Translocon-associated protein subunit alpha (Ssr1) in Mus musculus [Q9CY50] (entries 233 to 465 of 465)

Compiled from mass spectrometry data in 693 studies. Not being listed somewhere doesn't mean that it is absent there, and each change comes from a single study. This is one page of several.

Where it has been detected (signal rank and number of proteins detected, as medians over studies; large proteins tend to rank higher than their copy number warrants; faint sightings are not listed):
* posterior presomitic mesoderm: no. 2000 of 7400 (1 study)
* oocytes and preimplantation embryos: no. 1200 of 2600 (1 study)
* liver endothelial cells: no. 1500 of 4100 (1 study)
* retinal progenitor cells: no. 1600 of 4700 (1 study)
* mesangial cells: no. 1400 of 3500 (1 study)
* EpH4 cells: no. 980 of 1800 (1 study)
* mixed forebrain culture: no. 1400 of 3300 (1 study)
* full-grown oocytes: no. 1100 of 2200 (1 study)
* glomerular endothelial cells: no. 1500 of 4000 (1 study)
* cochlea: no. 920 of 1500 (1 study)
* spermatogonia: no. 1800 of 5900 (2 studies, 1300 to 2300)
* nucleus pulposus: no. 1600 of 4300 (1 study)
* brainstem: no. 1700 of 5000 (2 studies, 1200 to 2200)
* morula: no. 1600 of 4300 (2 studies, 750 to 2400)
* B cells: no. 1900 of 6000 (3 studies, 1500 to 2300)
* embryonic cerebral cortex: no. 1900 of 6200 (2 studies, 980 to 2900)
* cardiomyocytes: no. 1900 of 5800 (2 studies, 1500 to 2300)
* bone marrow monocytes: no. 1600 of 4100 (1 study)
* ML-1 cells: no. 2100 of 7000 (1 study)
* B16-F10 cells: no. 2100 of 7400 (1 study)
* kidney abscess (Mus musculus with Staphylococcus aureus): no. 1200 of 2100 (1 study)
* left ventricle: no. 1800 of 5100 (2 studies, 1600 to 2100)
* LLC cells: no. 2000 of 5500 (1 study)
* hippocampus: no. 1900 of 5100 (24 studies, middle half 1500 to 2500)
* cortex: no. 2000 of 5400 (2 studies, 1400 to 2500)
* naive CD4+ T cells: no. 1500 of 3100 (1 study)
* splenic CD4+ T cells: no. 1100 of 1700 (1 study)
* iKras PDAC cells: no. 2000 of 5100 (1 study)
* Th2 cells: no. 2300 of 7200 (2 studies, 1700 to 3000)
* spinal cord: no. 2000 of 5300 (2 studies, 1200 to 2800)
* lung tumor-derived cells: no. 1200 of 1800 (1 study)
* 1-cell embryo: no. 1400 of 2500 (1 study)
* embryo head: no. 2400 of 7400 (1 study)
* round spermatids: no. 2200 of 6100 (2 studies, 1700 to 2700)
* heart: no. 1900 of 4400 (23 studies, middle half 1500 to 2100)
* midbrain: no. 2100 of 5100 (1 study)
* pancreatic cancer organoids: no. 2100 of 5100 (1 study)
* kidney (Mus musculus with Mouse kidney parvovirus): no. 1400 of 2100 (1 study)
* circle of Willis: no. 1900 of 4000 (1 study)
* Hoxb8-FL cells: no. 1500 of 2600 (1 study)
* muscle: no. 1800 of 3500 (2 studies, 1700 to 1800)
* cecum: no. 2000 of 4200 (1 study)
* cerebral cortex: no. 2400 of 6300 (11 studies, middle half 1600 to 3000)
* heart left ventricle: no. 1900 of 3900 (4 studies, 640 to 3000)
* brain: no. 2400 of 5900 (26 studies, middle half 1900 to 2800)
* lens: no. 1800 of 3200 (1 study)
* late 2-cell embryo: no. 2300 of 5200 (2 studies, 2100 to 2400)
* late 1-cell embryo: no. 2300 of 5200 (2 studies, 2200 to 2400)
* muscle satellite cells: no. 1600 of 2700 (1 study)
* activated CD4+ T cells: no. 2200 of 4600 (2 studies, 2000 to 2400)
* 2-cell embryo: no. 1500 of 2200 (1 study)
* lung tumor: no. 2300 of 5000 (2 studies, 1900 to 2700)
* neocortex: no. 2400 of 5100 (1 study)
* prefrontal cortex: no. 2500 of 5600 (4 studies, 2300 to 3900)
* corpus callosum: no. 2500 of 5100 (2 studies, 1900 to 3100)
* striatum: no. 2700 of 6100 (6 studies, 1900 to 5600)
* Th17 cells: no. 2400 of 4600 (2 studies, 780 to 3900)
* neural stem cells: no. 2200 of 4000 (3 studies, 740 to 2500)
* primary neurons: no. 3400 of 9200 (1 study)
* synovial fluid cells: no. 2000 of 3100 (1 study)
* left atrium: no. 2700 of 5500 (1 study)
* cultured hippocampal neurons: no. 2600 of 4400 (1 study)
* 8-cell embryo: no. 2500 of 3900 (2 studies, 1500 to 3500)
* thalamus: no. 3800 of 8800 (1 study)
* liver sinusoidal endothelial cells: no. 3300 of 6500 (1 study)
* cortico-hippocampal neurons: no. 2500 of 4000 (1 study)
* B16 cells: no. 3100 of 5600 (1 study)
* colon (Mus musculus with Citrobacter rodentium): no. 2900 of 4700 (1 study)
* kidney medullary cells: no. 2700 of 4200 (1 study)
* right atrium: no. 3100 of 5500 (1 study)
* lymph node T cells: no. 3600 of 7000 (1 study)
* diaphragm: no. 3400 of 6100 (1 study)
* N9 microglia: no. 3900 of 6300 (1 study)
* spinal cord stem cell cultures: no. 3400 of 4900 (1 study)

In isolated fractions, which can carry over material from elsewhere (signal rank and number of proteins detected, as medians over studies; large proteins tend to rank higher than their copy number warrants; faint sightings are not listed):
* bone marrow, membranes: no. 73 of 8500 (1 study)
* B16-F10 cells, protein aggregates: no. 41 of 1400 (1 study)
* liver, nuclear extract: no. 98 of 6500 (1 study)
* mesothelial cells, membranes: no. 100 of 6000 (1 study)
* embryonic fibroblasts, cell surface: no. 60 of 570 (1 study)
* C2C12 cells, nucleus: no. 190 of 5800 (1 study)
* liver, mitochondria: no. 170 of 2400 (3 studies, 140 to 440)
* hepatic stellate cells, membranes: no. 240 of 3900 (1 study)
* kidney, nuclear extract: no. 340 of 7200 (1 study)
* pluripotent stem cells, chromatin: no. 320 of 5600 (1 study)
* small intestinal epithelial cells, membranes: no. 360 of 6400 (1 study)
* C2C12 cells, cytoplasm: no. 390 of 6900 (1 study)
* brown adipocytes, mitochondria: no. 330 of 3200 (1 study)
* induced regulatory T cells, cell surface: no. 300 of 2400 (1 study)
* lung, nuclear extract: no. 540 of 7400 (1 study)
* brain microvessels, microvascular fragments: no. 620 of 9100 (1 study)
* lung, extracellular vesicles: no. 350 of 2600 (1 study)
* tail tendon, soluble fraction: no. 350 of 2600 (1 study)
* E0771 LM2 cells, plasma membrane: no. 410 of 3300 (1 study)
* adipocytes, extracellular vesicles: no. 300 of 1800 (1 study)
* tail tendon, high salt/SDS extract: no. 250 of 1100 (1 study)
* embryonic stem cells, nucleus: no. 600 of 6700 (1 study)
* prostate dorsolateral lobe, extracellular matrix: no. 270 of 1200 (1 study)
* liver, membranes: no. 500 of 3500 (1 study)
* splenic dendritic cells, intracellular compartment: no. 340 of 1500 (1 study)
* J774 macrophages, light membranes: no. 520 of 3100 (1 study)
* liver, cytoplasm: no. 780 of 6600 (1 study)
* brain, pericentric heterochromatin: no. 520 of 2800 (1 study)
* neocortex, polysomes: no. 440 of 2000 (1 study)
* liver, pericentric heterochromatin: no. 460 of 2100 (1 study)
* brain, extracellular vesicles: no. 370 of 1300 (1 study)
* pancreas, soluble fraction: no. 660 of 4000 (1 study)
* skeletal muscle, soluble fraction: no. 580 of 3100 (1 study)
* embryonic fibroblasts, membranes: no. 730 of 3700 (1 study)
* gonadal white adipocytes, culture medium: no. 1100 of 6900 (1 study)
* prefrontal cortex, synaptic membranes: no. 800 of 3100 (1 study)
* GT1-7 cells, light organelle pellet: no. 860 of 3500 (1 study)
* hippocampus, P2 membrane fraction: no. 780 of 2900 (1 study)
* striatum, synaptosomes: no. 1300 of 7800 (1 study)
* retina, membranes: no. 1000 of 4200 (1 study)
* hippocampus, synaptic membranes: no. 850 of 2900 (1 study)
* cortical neuron soma, soma: no. 1400 of 5800 (1 study)
* small intestinal epithelial cells, cytosol: no. 1300 of 4900 (1 study)
* hippocampus, synaptosomes: no. 1500 of 5600 (2 studies, 910 to 2100)
* cerebral cortex, synaptosomes: no. 2400 of 8100 (1 study)

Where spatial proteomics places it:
* endoplasmic reticulum: cortical neurons, primary neurons, kidney, liver, tibialis anterior muscle
* endoplasmic reticulum and golgi apparatus: E14TG2a cells

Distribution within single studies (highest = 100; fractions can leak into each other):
* left atrium 100, right atrium 64, left ventricle 29, right ventricle 25
* liver 100, kidney 39, brain 22
* intestinal crypt (Paneth cell-enriched) 100, intestinal villus 36, intestinal smooth muscle 15
* blastocyst 100, MII oocytes 97, 4-cell embryo 87, morula 71, down to 8-cell embryo 35
* tendon 100, muscle-tendon junction 13, skeletal muscle 12
* cultured microglia 100, BV-2 cells 91, microglia 48
* liver 100, kidney 29, brain 16
* liver 100, stomach 51, small intestine 50, large intestine 46, down to heart 6
* dorsal root ganglion 100, paw skin 99, sciatic nerve 47, dorsal spinal cord 27
* fractions of neural stem cells: nucleus 100, whole 48, cytosol 11
* fractions of 4T1 cells: motile vesicles 100, 2800 g pellet 85, blebbisomes 56, large extracellular vesicles 18, down to small extracellular vesicles 2

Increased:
* high-fat diet vs normal chow diet — aorta arch of adult male Ldlr-/- mice — 1.7× (n=5)
* high-fat diet vs regular chow diet, 6 months — aorta of Ldlr-deficient mice — 2.7× (n=4)
* activated vs naive — primary B cells from mouse lymph nodes — 2.3× (n=3)
* anti-CD40 + IL-4 (40 h) vs naive — B cells purified from lymph nodes of adult C57BL/6 mice — 1.8× (n=3)
* anti-IgM + anti-CD40 + IL-4 (40 h) vs naive — B cells purified from lymph nodes of adult C57BL/6 mice — 1.6× (n=3)
* anti-IgM + IL-4 (40 h) vs naive — B cells purified from lymph nodes of adult C57BL/6 mice — 1.9× (n=3)
* blastocyst vs full-grown oocyte — blastocysts from C57BL/6J female x PWK/PhJ male mice, cultured in vitro from 8-cell embryos vs full-grown oocytes of C57BL/6J female mice — 3.2× (n=2)
* sorafenib vs DMSO — C2C12 mouse myotubes — 1.7× (n=3)
* CD3/CD28 activation for 24 h vs non-stimulated, empty vector — primary CD4+ T cells from mice transduced with an empty vector — 1.6× (n=4)
* CD3/CD28 activation for 48 h vs non-stimulated, empty vector — primary CD4+ T cells from mice transduced with an empty vector — 1.7× (n=4)
* wild-type C. rodentium-attached cells (6 dpi) vs uninfected — EpCAM+ colonic epithelial cells sorted from distal colon of C57BL/6 mice — 1.5× (n=3)
* CRM12 C. rodentium-attached cells (6 dpi) vs uninfected — EpCAM+ colonic epithelial cells sorted from distal colon of C57BL/6 mice — 1.5× (n=3)
* lysolecithin lesion at 7 dpi vs no injection — corpus callosum of mice — 1.8× (n=4)
* lysolecithin lesion at 14 dpi vs no injection — corpus callosum of mice — 1.7× (n=5)
* CYLD-deficient vs wild-type, day 3 of reprogramming — mouse embryonic fibroblasts and early iPSC colonies during reprogramming with Yamanaka factors — 2× (n=3)
* CYLD-deficient vs wild-type, day 4 of reprogramming — mouse embryonic fibroblasts and early iPSC colonies during reprogramming with Yamanaka factors — 2× (n=3)
* hypoxia (10% O2) 24 h vs normoxia — mouse HL-1 cardiomyocyte cells — 2× (n=3)
* hypoxia (10% O2) 48 h vs normoxia — mouse HL-1 cardiomyocyte cells — 2.2× (n=3)
* day 4 neutrophils vs day 0 progenitors, control cells — neutrophils differentiated from mouse Hoxb8 cells for 4 days vs mouse Hoxb8 cell-derived progenitors, before differentiation — 2.1× (n=3)
* LPS (24 h) vs untreated — immortalized mouse macrophages (wild type) — 1.7× (n=3)
* LPS (24 h) vs untreated, in MARCKS knockout cells — immortalized mouse macrophages with CRISPR MARCKS knockout — 1.6× (n=3)
* wild-type Citrobacter rodentium infection vs uninfected — intestinal epithelial cells isolated from the colon of mice — 1.4× (n=2)
* unilateral ureteral obstruction vs sham operation — kidney of adult mice — 2.1× (n=5)
* DEN-induced tumor vs nontumor tissue of DEN-treated mice — mitochondria isolated from liver of adult C3H/HeJ mice — 1.6× (n=9)
* Apc/Smad4 intestinal cancer cachexia vs wild-type littermates, females — liver of C57BL/6N-background mice — 1.4× (n=2)
* Apc/Smad4 intestinal cancer cachexia vs wild-type littermates, males — liver of C57BL/6N-background mice — 1.3× (n=2)
* SEKI melanoma xenograft cachexia vs tumour-free controls, females — liver of BALB/c nude mice — 1.5× (n=2)
* NPLC0393 vs no NPLC0393, both with CCl4 — liver of male C57BL/6 mice — 2.8× (n=3)
* p62 T352A knock-in vs p62 wild type, both with hepatocyte Atg7 knockout — cytoplasmic fraction of livers from 3-month-old C57BL/6 mice — 1.7×
* bleomycin vs saline, in Vcan heterozygous mice — lung tissue of mice — 1.7× (n=3)
* IL-4 vs untreated — cultured primary mouse mast cells — 1.8× (n=4)
* IgE and IL-4 vs untreated — cultured primary mouse mast cells — 2× (n=4)
* IL-4 and IL-33 vs untreated — cultured primary mouse mast cells — 1.6× (n=4)
* morula vs 8-cell embryo — mouse oocytes and preimplantation embryos — 1.9× (n=3)
* E15.5 vs E14 — neocortex lysate of CD-1 mice — 1.6× (n=3)
* valinomycin with oleic acid vs valinomycin alone — mouse NIH-3T3 fibroblasts — 4.5× (n=3)
* IFN-γ activation vs resting — phagosomes isolated from RAW264.7 mouse macrophages — 2.9× (n=3)
* Maea conditional knockout (Vav1-Cre) vs wild type — sorted blood reticulocytes of mice — 1.5× (n=2)
* zygotene vs leptotene spermatocytes — sorted male germ cells from mouse testis — 2.6× (n=3)
* activated (CD11a-positive) vs control (CD11a-negative) CD4+ T cells, in P2rx7 knockout mice — flow-sorted splenic CD4+ T cells from Plasmodium chabaudi-infected mice at day 6 of infection — 2.6× (n=3)
* Mov10l1 conditional knockout vs littermate control — testes of adult mice — 1.6× (n=5)

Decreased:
* 8-cell embryo vs 4-cell embryo — mouse oocytes and preimplantation embryos — 2.2× (n=3)
* voluntary wheel running vs sedentary, female mice at ZT4 — biceps femoris muscle of young mice — 1.9× (n=3)
* Compound 27 Elovl1 inhibitor (7 days) vs vehicle — membrane fraction of bone marrow cells from INR leukemic mice co-cultured with bone marrow endothelial cells — 2× (n=3)
* Beng50 vs untreated, wild-type cells — cultured mouse cells with wild-type ZNG1 — 1.7× (n=4)
* Clpp knockout plus Lonp1 knockdown vs control — immortalized mouse embryonic fibroblasts — 1.6× (n=3)
* hepatocyte-specific Atg7 knockout vs control — cytoplasmic fraction of livers from 3-month-old C57BL/6 mice — 1.9×
* hepatocyte Atg7 knockout with p62 S351A vs control — cytoplasmic fraction of livers from 3-month-old C57BL/6 mice — 1.5×
* beta-cell Atg7 knockout vs littermate control — islets of Langerhans from young adult mice — 1.6× (n=3)
* round spermatids vs late diplotene spermatocytes — sorted male germ cells from mouse testis — 1.8× (n=3)
* 14-week-old vs 4-week-old females — sciatic nerve of C57BL/6J mice — 1.5× (n=3)
* old vs young — back skin of mice — 2× (n=4)

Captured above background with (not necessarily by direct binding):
* CD5-OST pull-down vs wild-type control pull-down, anti-CD3 and anti-CD4 stimulation for 30 s — Strep-Tactin pull-downs from short-term expanded primary CD4+ T cells of mice — 6.1× (n=3)
* CD5-OST pull-down vs wild-type control pull-down, anti-CD3 and anti-CD4 stimulation for 300 s — Strep-Tactin pull-downs from short-term expanded primary CD4+ T cells of mice — 3.3× (n=3)
* CD5-OST pull-down vs wild-type control pull-down, pervanadate for 300 s — Strep-Tactin pull-downs from short-term expanded primary CD4+ T cells of mice — 3.2× (n=3)
* PSD95 turboID vs no turboID — streptavidin pull-downs of biotinylated proteins from mouse cortical neurons — quantified only in PSD95 turboID (n=2)
* ATG7(2) pull-down vs empty vector pull-down — anti-FLAG pull-downs from Atg7 knockout mouse embryonic fibroblasts — 2.4× (n=3)

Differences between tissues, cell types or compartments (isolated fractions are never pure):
* MoVes vs small EVs — extracellular vesicles from mouse 4T1 breast cancer cells — 52× higher (n=3)
* MoVes vs large EVs — extracellular vesicles from mouse 4T1 breast cancer cells — 4.7× higher (n=3)
* brain capillary fraction vs whole brain lysate — Mus musculus — 3.9× higher (n=4)
* isolated brain endothelial cells vs full brain tissue — Mus musculus — 12× higher (n=4)
* secretory progenitors and deep crypt secretory cells vs stem cells — Mus musculus — 1.8× higher (n=3)
* GFP-positive interneurons vs GFP-negative cells, both from sham mice — Mus musculus — 3.1× lower (n=6)
* GFP-positive interneurons vs GFP-negative cells, both sham — Mus musculus — 1.6× lower (n=6)
* distal vs proximal colon epithelium — Mus musculus — 1.6× lower (n=4)
* dorsal spinal cord vs dorsal root ganglia — Mus musculus — 3.6× lower (n=6)
* BFP-positive vs reporter-negative cells — FACS-sorted cells from mouse embryonic stem cell-derived gastruloids — 1.8× lower (n=3)
* GFP-positive vs reporter-negative cells — FACS-sorted cells from mouse embryonic stem cell-derived gastruloids — 1.6× lower (n=3)
* crypt region (Paneth cell-enriched) vs villi — laser-capture microdissected regions of mouse small intestine — 2.4× higher (n=3)
* crypt region (Paneth cell-enriched) vs smooth muscle — laser-capture microdissected regions of mouse small intestine — 7.2× higher (n=3)
* kidney vs brain — Mus musculus — 1.8× higher (n=2)
* kidney vs liver, ZT4 — Mus musculus nuclear extract — 3.8× lower (n=3)
* kidney vs liver, ZT7 — Mus musculus nuclear extract — 3.8× lower (n=3)
* kidney vs liver, ZT10 — Mus musculus nuclear extract — 5.5× lower (n=3)
* abscess vs cortex, 4 days post infection — Mus musculus — quantified only in Abscess 4 dpi (n=3)
* left atrium vs left ventricle — heart tissue of mice — 3.2× higher (n=3)
* liver vs brain — Mus musculus — 4.6× higher (n=2)
* liver vs brain — Mus musculus — 6.2× higher (n=2)
* lung vs kidney — Mus musculus — quantified only in kidney (n=3)
* lung vs liver, ZT7 — Mus musculus nuclear extract — 4.3× lower (n=3)
* lung vs liver, ZT10 — Mus musculus nuclear extract — 2.8× lower (n=3)
* nucleus vs whole cell input — mouse neural stem cells — 1.9× higher (n=4)
* nucleus vs cytosol — mouse neural stem cells — 7.6× higher (n=4)
* pDC vs cDC2 — Mus musculus — 1.6× higher (n=4)
* podocytes vs endothelial cells — Mus musculus — 1.5× higher (n=5)
* right atrium vs right ventricle — heart tissue of mice — 2× higher (n=3)
* epithelial cell-enriched fraction vs whole jejunum tissue — Mus musculus — 1.5× higher (n=9)
* TIS vs parental cell lysate — Mus musculus T-cell blasts — 2.1× lower (n=3)
* exosomes vs parental cell lysate — Mus musculus T-cell blasts — 1.8× lower (n=3)
* tendon vs central muscle — soleus muscle of mice, dissected into parts — 8.5× higher (n=4)
* tendon vs muscle-tendon junction — soleus muscle of mice, dissected into parts — 7.8× higher (n=4)

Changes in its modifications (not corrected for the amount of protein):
* S281 phosphorylation (Q9CY50): JAK2 V617F vs wild-type JAK2, both untreated — mouse Ba/F3 pro-B cells expressing JAK2 — quantified only in V617F untreated (n=4)
* S281 phosphorylation (Q9CY50): EPO vs untreated, wild-type JAK2 — mouse Ba/F3 pro-B cells expressing JAK2 — quantified only in WT EPO (n=4)
* S281 phosphorylation (Q9CY50): MEK inhibitor vs DMSO — mouse Ba/F3 pro-B cells expressing JAK2 V617F — 2.1× lower (n=4)
* S281 phosphorylation (Q9CY50): Ybx1 shRNA knockdown vs non-targeting shRNA — mouse Ba/F3 pro-B cells expressing JAK2 V617F — 5.7× lower (n=4)
* S281 phosphorylation (Q9CY50): quizartinib (24 h) vs untreated — mouse Ba/F3 cells expressing FLT3-ITD with the insertion in the juxtamembrane domain — 6.2× lower (n=4)
* S281 phosphorylation (Q9CY50): quizartinib (24 h) vs untreated — mouse Ba/F3 cells expressing FLT3-ITD with the insertion in the tyrosine kinase domain — 6× lower (n=4)
* S281 phosphorylation (Q9CY50): 30 min of epiblast-like cell induction vs untreated — mouse embryonic stem cells (E14TG2a) differentiated towards epiblast-like cells — quantified only in 30 min (n=4)
* S281 phosphorylation (Q9CY50): 32 °C vs 37 °C, both in 350 mOsm/l medium — quiescent primary lung fibroblasts from mice, grown to confluence in culture — 4.5× lower (n=2)
* S281 and/or S284 phosphorylation (P43307): 4OHT induction of cRAF-ErT2 (2 h) vs non-induced, both with DMSO — Erk1-knockout, Erk2-null mouse embryonic stem cells expressing analogue-sensitive Erk2 Q103A and inducible cRAF-ErT2 — 5.2× higher (n=3)
* S281 and/or S284 phosphorylation (P43307): 1-NM-PP1 vs DMSO pretreatment, both with 4OHT induction — Erk1-knockout, Erk2-null mouse embryonic stem cells expressing analogue-sensitive Erk2 Q103A and inducible cRAF-ErT2 — 6.9× lower (n=3)